**Alanine--tRNA ligase (alaS), Flavobacterium johnsoniae**

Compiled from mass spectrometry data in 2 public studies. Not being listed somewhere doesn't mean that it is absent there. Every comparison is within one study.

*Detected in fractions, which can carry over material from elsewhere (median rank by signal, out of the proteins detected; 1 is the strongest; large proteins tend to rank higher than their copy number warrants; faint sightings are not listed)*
• cultured cells, soluble fraction | rank 21 of 2400 (1 study)
• cultured cells, membranes | rank 180 of 1800 (1 study)
• cultured cells, outer membrane | rank 540 of 1800 (1 study)